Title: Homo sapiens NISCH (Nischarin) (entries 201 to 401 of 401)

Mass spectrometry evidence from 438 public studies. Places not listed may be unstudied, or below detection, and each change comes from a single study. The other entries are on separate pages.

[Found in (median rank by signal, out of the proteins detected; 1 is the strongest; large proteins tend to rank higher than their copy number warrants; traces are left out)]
- Panc-1 cells	no. 4400 of 7800 (3 studies, 2300 to 5000)
- glioblastoma	no. 4500 of 8300 (2 studies, 3500 to 5500)
- iPSC-derived myoblasts	no. 3800 of 5700 (1 study)
- SW620 cells	no. 4300 of 7300 (2 studies, 4100 to 4500)
- cultured adipocytes	no. 3900 of 6000 (1 study)
- HepG2 cells	no. 4600 of 8200 (7 studies, 1800 to 5400)
- induced pluripotent stem cells	no. 4400 of 7700 (10 studies, middle half 4200 to 4700)
- SW480 cells	no. 4600 of 8200 (4 studies, 4000 to 5300)
- myocardium	no. 3900 of 6000 (1 study)
- UT-7 cells	no. 3900 of 5900 (1 study)
- exocrine pancreas	no. 4200 of 6700 (1 study)
- peripheral blood leukemia cells	no. 3800 of 5800 (1 study)
- HMC3 cells	no. 4600 of 8200 (1 study)
- KM12C cells	no. 4200 of 6800 (1 study)
- aortic endothelial cells	no. 4700 of 8600 (1 study)
- 22Rv1 cells	no. 4300 of 7000 (2 studies, 4100 to 4500)
- microglia	no. 4400 of 7200 (1 study)
- SET-2 cells	no. 4000 of 5900 (1 study)
- brain endothelial cells	no. 4700 of 8500 (1 study)
- GAMG cells	no. 4300 of 7000 (2 studies)
- iPSC-derived neuronal cells	no. 4500 of 7600 (1 study)
- MM.1S cells	no. 4300 of 7000 (3 studies, 2600 to 4600)
- anterior lens capsule	no. 3800 of 5500 (1 study)
- NCI-H2030 cells	no. 4600 of 7900 (1 study)
- LNCaP cells	no. 4200 of 6600 (3 studies, 4100 to 4400)
- HFFF2 cells (Homo sapiens with Human betaherpesvirus 5)	no. 4300 of 6800 (1 study)
- U937 cells	no. 4300 of 6800 (2 studies, 4100 to 4400)
- liver endothelial cells	no. 4800 of 8400 (1 study)
- kidney endothelial cells	no. 4800 of 8500 (1 study)
- LM2 cells	no. 4500 of 7400 (1 study)
- SK-MEL-2 cells	no. 4700 of 8000 (1 study)
- KG-1a cells	no. 4000 of 6000 (1 study)
- cholangiocytes	no. 4500 of 7500 (1 study)
- OCI-AML3 cells	no. 4100 of 6000 (1 study)
- endothelial colony forming cells	no. 4800 of 8300 (1 study)
- pericytes	no. 4300 of 6500 (1 study)
- DU145 cells	no. 4200 of 6000 (1 study)
- OPM-2 cells	no. 4800 of 8100 (1 study)
- Mono-Mac-6 cells	no. 4200 of 6000 (1 study)
- A549 cells (Homo sapiens with Influenza A virus)	no. 5000 of 8600 (1 study)
- LP-1 cells	no. 4900 of 8100 (1 study)
- GSC456 glioblastoma stem cells	no. 4500 of 7000 (1 study)
- HaCaT cells (Homo sapiens with Human alphaherpesvirus 1)	no. 4400 of 6600 (1 study)
- pancreatic neuroendocrine neoplasm	no. 4600 of 7000 (1 study)
- MEL202 R625G-DEG cells	no. 4900 of 7900 (1 study)
- HAP1 cells	no. 4800 of 7600 (5 studies, 4000 to 5600)
- patient-derived tumoroids	no. 4500 of 6600 (1 study)
- HFFF2 cells	no. 4500 of 6700 (1 study)
- Huh7 cells (Homo sapiens with Severe acute respiratory syndrome coronavirus 2)	no. 4800 of 7600 (1 study)
- pericytes (Homo sapiens with Severe acute respiratory syndrome coronavirus 2)	no. 4400 of 6500 (1 study)
- Caco-2 cells	no. 4700 of 7100 (2 studies, 4300 to 5000)
- pericytes (Homo sapiens with Human immunodeficiency virus 1 with Severe acute respiratory syndrome coronavirus 2)	no. 4500 of 6500 (1 study)
- MelJuSo cells	no. 4500 of 6700 (1 study)
- fibroblasts	no. 4700 of 7200 (2 studies, 4600 to 4900)
- LS1034 cells	no. 5000 of 7900 (1 study)
- HT-1080 cells	no. 5100 of 8200 (1 study)
- pancreatic tumor	no. 5100 of 8200 (2 studies, 5000 to 5100)
- Ewing sarcoma cells	no. 4800 of 7300 (1 study)
- A431 cells	no. 5000 of 8000 (2 studies, 4700 to 5400)
- MCF10A cells	no. 4900 of 7300 (4 studies, 3200 to 6300)
- A549 cells	no. 5100 of 8100 (5 studies, 4700 to 5800)
- MEG-01 cells	no. 4900 of 7400 (1 study)
- HFFF-TERT fibroblasts (Homo sapiens with Human betaherpesvirus 5)	no. 5000 of 7800 (1 study)
- TT cells	no. 5200 of 8100 (1 study)
- iPSC-derived dopaminergic neurons	no. 5400 of 8800 (1 study)
- H441 cells	no. 5100 of 7700 (2 studies, 5000 to 5100)
- trophectoderm-like cells	no. 5400 of 8600 (1 study)
- NCI-H1975 cells	no. 5100 of 7900 (1 study)
- BE(2)-C cells	no. 5000 of 7400 (1 study)
- HMy2.C1R cells	no. 5100 of 7700 (1 study)
- IMR-90 cells	no. 5100 of 7500 (1 study)
- KBM-7 cells	no. 5100 of 7500 (1 study)
- Caco-2 cells (Homo sapiens with Severe acute respiratory syndrome coronavirus 2)	no. 5100 of 7400 (1 study)
- NCI-H929 cells	no. 5500 of 8500 (1 study)
- RC-K8 cells	no. 5300 of 7800 (1 study)
- HaCaT cells	no. 5400 of 8100 (2 studies, 4500 to 6300)
- cultured cancer cells	no. 5600 of 8300 (1 study)
- colorectal tumor	no. 6200 of 10000 (1 study)

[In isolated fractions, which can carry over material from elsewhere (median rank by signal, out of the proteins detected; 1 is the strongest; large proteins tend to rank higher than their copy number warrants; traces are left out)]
- HEK293T cells, lysosomes	no. 600 of 2700 (1 study)
- K562 cells, lysosomes	no. 800 of 3700 (1 study)
- angular gyrus, sarkosyl-insoluble fraction	no. 1600 of 7500 (1 study)

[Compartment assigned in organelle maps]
- cytosol, including cytoskeleton	HCC827 cells, NCI-H322 cells

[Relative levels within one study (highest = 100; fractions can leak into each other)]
- HCC1187 cells 100, HCC1937 cells 82, HCC1569 cells 78, BT-549 cells 63, down to SK-BR-3 cells 47
- RKO cells 100, induced pluripotent stem cells 66, HT-29 cells 26
- THP-1 cells 100, HEL92.1.7 cells 40, SIG-M5 cells 38, NB4 cells 36, down to HL-60 cells 6
- SH-4 cells 100, A375 cells 52, SK-MEL-3 cells 43, RPMI-7951 cells 42, down to G-361 cells 26
- Jurkat cells 100, 380 cells 95, LC4-1 cells 84, A3 cells 79, down to HAL-01 cells 29
- COR-L24 cells 100, TT cells 6, KYSE-270 cells 6, SU.86.86 cells 5
- Jurkat cells 100, HEK293T cells 89, SK-N-AS cells 31, CAL-33 cells 19
- HEK293T cells 100, U2OS cells 44, HCT116 cells 43, RPE1 cells 34
- Jurkat cells 100, K562 cells 55, BLM cells 54, SK-MEL-147 cells 49, down to NCI-H1975 cells 29
- NOMO-1 cells 100, K562 cells 84, MOLM-16 cells 45
- fractions of HEK293T cells: microsomes 100, whole 61, SEC61b-positive ER membrane vesicles 44
- fractions of MDA-MB-231 cells: small extracellular vesicles 100, large extracellular vesicles 52, motile vesicles 47, blebbisomes 39

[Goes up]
- 22Rv1 prostate cancer cells vs benign RWPE-1 cells, both in MEM — human 22Rv1 prostate cancer cells vs human RWPE-1 benign prostate epithelial cells — 1.5x (n=3)
- ITM2B knockdown vs control — migrasomes purified from human 786-O renal carcinoma cells — 1.7x (n=3)
- CR-1-31-B (10 nM, 36 h) vs DMSO — human A375 melanoma cells — 1.8x (n=4)
- CR-1-31-B (10 nM, 36 h) vs DMSO — BRAF-inhibitor-resistant human A375R melanoma cells selected with PLX4032 — 1.8x (n=4)
- cortical organoids (IDMA medium) vs undifferentiated iPSCs — 10-week cortical organoids differentiated from human induced pluripotent stem cells vs human induced pluripotent stem cells (UCLiOO017-A-1 line) — 1.6x (n=3)
- STOML2 knockout vs wild type — mitochondria isolated from cultured human cells — 1.7x (n=3)
- differentiated glioma cells vs glioma stem-like cells — conditioned medium of patient-derived human glioblastoma cell lines MGG4, MGG6 and MGG8 — quantified only in differentiated cells (n=3)
- gefitinib-resistant HCC827/GR vs parental HCC827 — human HCC827 lung adenocarcinoma cells — 1.7x (n=3)
- auxin-induced UPF1 depletion (12 h) vs DMSO — human HCT116 cells with auxin-inducible degron-tagged UPF1 — 1.8x (n=3)
- auxin-induced UPF1 depletion (15 h) vs DMSO — human HCT116 cells with auxin-inducible degron-tagged UPF1 — 1.9x (n=5)
- auxin-induced UPF1 depletion (18 h) vs DMSO — human HCT116 cells with auxin-inducible degron-tagged UPF1 — 1.9x (n=5)
- auxin-induced UPF1 depletion (24 h) vs DMSO — human HCT116 cells with auxin-inducible degron-tagged UPF1 — 2.3x (n=4)
- TSPAN3 overexpression vs CD63 overexpression — extracellular vesicles from human HEK-293T cells — 1.5x (n=3)
- Torin2 (24 h) vs DMSO — human HMC3 microglial cells — 2x (n=3)
- Ngn2-induced neurons (18 days) vs hiPSCs — human hiPSC-derived Ngn2-induced neurons vs human hiPSCs — 3.6x (n=2)
- 9 days of differentiation vs undifferentiated iPSCs — human iPSC-derived NGN2-induced glial-free excitatory neurons (igNeurons) differentiated from iPSCs — 1.5x (n=3)
- day 40 neurons vs undifferentiated iPSCs — human iPSC-derived NGN2-induced glial-free excitatory neurons (igNeurons) differentiated from iPSCs — 1.6x (n=3)
- day 10 of neuronal differentiation vs undifferentiated iPSCs — human KOLF2.1J iPSCs differentiated into neurons in culture — 1.6x (n=5)
- day 14 of neuronal differentiation vs undifferentiated iPSCs — human KOLF2.1J iPSCs differentiated into neurons in culture — 1.5x (n=5)
- PMA vs untreated, in SNORD127-inactivated cells — human K562 cells with SNORD127 gene inactivated — 1.8x (n=3)
- MYLIP knockdown vs non-targeting control — lysosomes isolated by Lyso-IP from human K562 CRISPRi cells (total lysosomal extract) — 1.6x (n=3)
- differentiation day 2 (48 h) vs proliferating myoblasts (day -1) — immortalized human KM155C25 skeletal muscle satellite cells — 1.4x (n=3)
- differentiation day 3 (72 h) vs proliferating myoblasts (day -1) — immortalized human KM155C25 skeletal muscle satellite cells — 1.6x (n=3)
- differentiation day 4 (96 h) vs proliferating myoblasts (day -1) — immortalized human KM155C25 skeletal muscle satellite cells — 1.5x (n=3)
- LNCaP prostate cancer cells vs benign RWPE-1 cells, both in MEM — human LNCaP prostate cancer cells vs human RWPE-1 benign prostate epithelial cells — 1.9x (n=3)
- palbociclib (7 days) vs DMSO, in serum-containing medium — human MDA-MB-231 breast cancer cells — 1.6x (n=2)
- palbociclib (7 days) vs DMSO, serum-free medium for the last 24 h — human MDA-MB-231 breast cancer cells — 1.5x (n=3)
- day 10 vs day 1 of differentiation, without IGF1 — primary human myotubes differentiated in culture from skeletal muscle myoblasts in serum-free medium — 3.1x (n=4)
- 500 nM brequinar (7 days) vs DMSO — human PaTu-8902 pancreatic cancer cells — 1.4x (n=3)
- 5 uM brequinar (7 days) vs DMSO — human PaTu-8902 pancreatic cancer cells — 1.4x (n=3)
- PC3 prostate cancer cells vs benign RWPE-1 cells, both in MEM — human PC3 prostate cancer cells vs human RWPE-1 benign prostate epithelial cells — 2x (n=3)
- day 18 vs day 0 of neuronal induction, 2D culture — human ReNcell neural stem cells differentiated into neurons — 1.4x (n=2)
- retinoic acid (7 days) vs vehicle — human SH-SY5Y neuroblastoma cells — quantified only in RA 7 d (n=3)
- retinoic acid then retinoic acid plus TPA in 3% FBS for 6 days vs undifferentiated — human SH-SY5Y neuroblastoma cells — 1.8x (n=3)
- Pladienolide B (1.5 nM, 48 h) vs untreated — human SW620 colorectal adenocarcinoma cells — 1.3x (n=3)
- PMA-differentiated M0 macrophages vs undifferentiated THP-1 monocytes — PMA-differentiated human THP-1 macrophages vs human THP-1 cells — 2.2x (n=3)
- etoposide-resistant WERI-ETOR vs parental WERI-RB1 — human WERI-RB1 retinoblastoma cells — 1.8x (n=5)

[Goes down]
- gemcitabine (20 nM, 24 h) vs untreated — human A375 melanoma cells — 1.6x (n=3)
- EBV infection (2 days) vs uninfected — primary B cells isolated from human peripheral blood and cultured — 1.5x (n=3)
- EBV infection (4 days) vs uninfected — primary B cells isolated from human peripheral blood and cultured — 2x (n=3)
- EBV infection (7 days) vs uninfected — primary B cells isolated from human peripheral blood and cultured — 2.1x (n=3)
- EBV infection (14 days) vs uninfected — primary B cells isolated from human peripheral blood and cultured — 2.3x (n=3)
- EBV infection (28 days) vs uninfected — primary B cells isolated from human peripheral blood and cultured — 2.3x (n=3)
- prototypic OROV BeAn infection vs mock — brain organoids derived from human induced pluripotent stem cells — 1.7x (n=3)
- novel reassortant OROV infection vs mock — brain organoids derived from human induced pluripotent stem cells — 2.1x (n=3)
- indisulam (24 h) vs DMSO — human HCT116 cells — 2x (n=6)
- heat shock vs control — crude chromatin fraction of human HEK293 cells — 1.8x (n=3)
- chronic heat stress 39 °C for 1 day vs 37 °C, wild type — human HEK293T cells — 1.6x (n=3)
- HCMV infection (72 h) vs mock, in wild-type cells — human HFF-1 foreskin fibroblasts — 1.5x (n=4)
- HCMV infection (48 h) vs mock, in ZAP knockout cells — human HFF-1 foreskin fibroblasts — 1.6x (n=4)
- iPSC 201B7 vs parental dermal fibroblasts — human induced pluripotent stem cells 201B7 vs human dermal fibroblasts HDF1388 in culture — 1.8x (n=3)
- day 4 of differentiation vs day 0 iPSCs — human Ff-I01 iPSCs differentiated into hepatocyte-like cells in 2D culture — 1.4x (n=2)
- ATP6V1E1 knockdown vs non-targeting control — lysosomes isolated by Lyso-IP from human K562 CRISPRi cells (total lysosomal extract) — 2x (n=3)
- tamoxifen-resistant (TAMR) vs parental, both serum-starved and unstimulated — human MCF7 breast cancer cells — 1.8x (n=3)
- tamoxifen-resistant (TAMR) cells with 4-hydroxytamoxifen vs parental cells in normal medium — human MCF7 breast cancer cells — 1.6x (n=3)
- 10 µM TBBPA vs DMSO (8 days) — in vitro differentiated human SGBS adipocytes — 1.5x (n=4)
- LPS + IFNγ (48 h) vs PBS control — PMA-differentiated human THP-1 macrophages — 2.3x (n=4)

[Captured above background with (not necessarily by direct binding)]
- CAR-BirA BioID vs control construct — streptavidin pull-downs from human 16HBE bronchial epithelial cells — 25x (n=4)
- FLAG-SPSB1 pull-down vs empty vector pull-down — anti-FLAG pull-downs from human 293FT cells — 7.1x (n=4)
- FLAG-RSK3 pull-down vs empty FLAG vector pull-down — anti-FLAG pull-downs from human 293GP cells — quantified only in FLAG-RSK3 (n=3)
- 3xFLAG-AMBRA1 pull-down vs 3xFLAG alone, both with pevonedistat — anti-FLAG pull-downs from human BT-16 atypical teratoid rhabdoid tumor cells — 7.4x (n=5)
- 3xFLAG-AMBRA1 pull-down vs 3xFLAG alone, both with pevonedistat — anti-FLAG pull-downs from human CHLA-266 atypical teratoid rhabdoid tumor cells — 21x (n=5)
- RAF1-TurboID vs GFP-TurboID, both amino acid starved for 30 min — streptavidin pull-downs of biotinylated proteins from human cells with doxycycline-inducible TurboID fusions — 2.2x (n=3)
- RAF1 K375M-TurboID vs GFP-TurboID, both in full medium — streptavidin pull-downs of biotinylated proteins from human cells with doxycycline-inducible TurboID fusions — 2.5x (n=3)
- RAF1 K375M-TurboID vs GFP-TurboID, both serum starved for 20 h — streptavidin pull-downs of biotinylated proteins from human cells with doxycycline-inducible TurboID fusions — 2.5x (n=3)
- RAF1 K375M-TurboID vs GFP-TurboID, both amino acid starved for 30 min — streptavidin pull-downs of biotinylated proteins from human cells with doxycycline-inducible TurboID fusions — 2.9x (n=3); this study has 3 more such comparisons
- biotin labeling vs no biotin, both after bafilomycin A1 pretreatment — streptavidin pull-downs from human cells expressing miniTurbo-OPTN-GFP — 8x (n=4)
- miniTurbo-NEDD4-1 proximity labeling vs miniTurbo alone — streptavidin pull-downs of biotinylated proteins from human T-REx Flp-In HEK293 cells expressing Flag-miniTurbo — 76x (n=2)
- EPHB6-BirA*-FLAG pull-down vs YFP-BirA*-FLAG control — streptavidin pull-downs from human Flp-In T-REx HEK293 cells expressing BirA* fusion proteins, treated with tetracycline and biotin — 8.3x (n=3)
- EPOP C-terminal mutant pull-down vs GFP alone — anti-FLAG pull-downs from human HEK293 cells stably expressing FLAG-HA-EPOP vs anti-FLAG pull-downs from human HEK293 cells stably expressing FLAG-HA-GFP — quantified only in EPOP Cterm mutant (n=4)
- LYN-miniTurbo pull-down vs GFP-miniTurbo, both DMSO — streptavidin pull-downs of miniTurbo proximity labelling in human Flp-In T-REx 293 cells — 3.6x (n=3)
- TurboID-TMEM192 vs cytosolic TurboID-NES, both after starvation and replenishment — streptavidin pull-downs of biotinylated proteins from human Flp-In T-REx 293 cells expressing TurboID fusions — 28x (n=3)
- HDAC1-BirA* pull-down vs BirA*-NLS — streptavidin pull-downs from human HEK293T cells transiently expressing BirA* fusion proteins — quantified only in HDAC1 bait (n=3)
- BirA*-PHF21A pull-down vs BirA*-NLS — streptavidin pull-downs from human HEK293T cells transiently expressing BirA* fusion proteins — quantified only in PHF21A bait (n=3)
- H1.2 pull-down vs empty beads — Strep-Tactin pull-downs from human HEK293T cell lysate — 16x (n=3)
- ubiquitin pull-down vs empty beads — Strep-Tactin pull-downs from human HEK293T cell lysate — 5.2x (n=3)
- miniTurbo-CSNK1G1 (30 min biotin) vs miniTurbo-V5 alone (60 min biotin) — streptavidin pull-downs from human HEK293T cells — quantified only in CK1γ1 bait (n=3)
- miniTurbo-CSNK1G3 (30 min biotin) vs miniTurbo-V5 alone (60 min biotin) — streptavidin pull-downs from human HEK293T cells — quantified only in CK1γ3 bait (n=3)
- PSMC2-BirA* pull-down vs BirA* alone — streptavidin pull-downs from human HEK293T (Flp-In T-REx 293) cells with tetracycline-induced expression of the biotin ligase BirA*, grown with biotin — 4x (n=4)
- endosome APEX2 (2xFYVE) vs cytosolic APEX2 (NES) — streptavidin pull-downs of APEX2-biotinylated proteins from human HEK293T cells — 3.4x (n=3)
- lysosomal APEX2 (LAMP1) vs cytosolic APEX2 (NES) — streptavidin pull-downs of APEX2-biotinylated proteins from human HEK293T cells — 3.1x (n=3)
- late endosome/lysosome APEX2 (LAMTOR1) vs cytosolic APEX2 (NES) — streptavidin pull-downs of APEX2-biotinylated proteins from human HEK293T cells — 3.6x (n=3)
- NUDT5 Y74F-3xFlag pull-down vs untagged control pull-down — anti-FLAG pull-downs from human HEK293T cells — 2.1x (n=3, technical repeats)
- EPHA2-BirA*-FLAG BioID vs YFP-BirA*-FLAG control — streptavidin pull-downs from human HEK293 T-REx cells expressing BirA*-FLAG fusions, induced with tetracycline and treated with biotin — 8.8x (n=3)
- EV RNA-tagged pull-down vs control, 1 h co-incubation — RNA-binding protein pull-downs from human Jurkat T cells co-incubated with EVs from RBE cells — quantified only in EV RNA 1 h (n=3)
- EV RNA-tagged pull-down vs control, 3 h co-incubation — RNA-binding protein pull-downs from human Jurkat T cells co-incubated with EVs from RBE cells — quantified only in EV RNA 3 h (n=3)
- EV RNA-tagged pull-down vs control, 5 h co-incubation — RNA-binding protein pull-downs from human Jurkat T cells co-incubated with EVs from RBE cells — quantified only in EV RNA 5 h (n=3)
- Kv1.3-TurboID fusion pull-down vs non-TurboID control pull-down — streptavidin pull-downs of biotinylated proteins from human Jurkat T cells — quantified only in Kv1.3-TurboID (n=3)
- SPRTN E112A pull-down vs control pull-down, both with etoposide — anti-FLAG pull-downs from human MDA-MB-231 cells — quantified only in SPRTN E112A etoposide (n=3)
- TYK2-TurboID vs TurboID-GFP-NES, both with IFN-α2 for 20 min — streptavidin pull-downs of biotinylated proteins from human MRC-5/hTERT lung fibroblasts expressing TurboID fusions — quantified only in TYK2 20 min (n=3)

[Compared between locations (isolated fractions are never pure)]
- nucleus vs cytosol, resting cells — Homo sapiens CD4+ T cells — 3.6x lower (n=3)
- membrane/organelle fraction vs cytosol, resting cells — Homo sapiens CD4+ T cells — 2.9x lower (n=3)
- isolated cerebral vessels vs bulk cortical tissue — cortical brain tissue of healthy adult humans — 3.3x lower (n=4)
- microsomes vs cell lysate — human HEK293T cells expressing cleavable epitope-tagged SEC61b — 1.5x higher (n=3)
- HT-29 cells vs iPSCs — Homo sapiens — 2.5x lower (n=3)
- liver sinusoidal endothelial cells vs hepatocytes — Homo sapiens — 11x higher (n=3)
- MoVes vs small EVs — extracellular vesicles from human MDA-MB-231 breast cancer cells — 2x lower (n=3)
- nucleus vs cytosol — human neural stem cells — 1.6x lower (n=4)
- islets vs exocrine tissue, non-pregnant — Homo sapiens — 3.6x higher (n=6)
- RKO cells vs iPSCs — Homo sapiens — 1.5x higher (n=3)
- type II vs type I fibers, before training — Homo sapiens skeletal muscle — 2.2x higher (n=12)
- type II vs type I fibers, before training — Homo sapiens skeletal muscle — quantified only in Women type II pre (n=12)
- fibroblast-like synoviocytes vs mesenchymal stromal cells — Homo sapiens — 2.5x higher (n=5)

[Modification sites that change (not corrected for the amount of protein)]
- S467 phosphorylation (Q9Y2I1): Prostetin (250 nM, 1 h) vs DMSO, both stimulated with bFGF — human D425 medulloblastoma cells — 1.8x lower (n=3)
- T1282 phosphorylation (Q9Y2I1): DYRK1A(WT)-SFB overexpression vs parental — human RPE-1 retinal pigment epithelial cells — 3x higher (n=4)
- T1282 phosphorylation (Q9Y2I1): kinase-dead DYRK1A(K188R)-SFB vs wild-type DYRK1A-SFB overexpression — human RPE-1 retinal pigment epithelial cells — 3.4x lower (n=4)
- T1282 phosphorylation (Q9Y2I1): 8 days vs 0 min of differentiation — human pluripotent stem cells differentiating into cerebral organoids — 2.6x higher (n=4)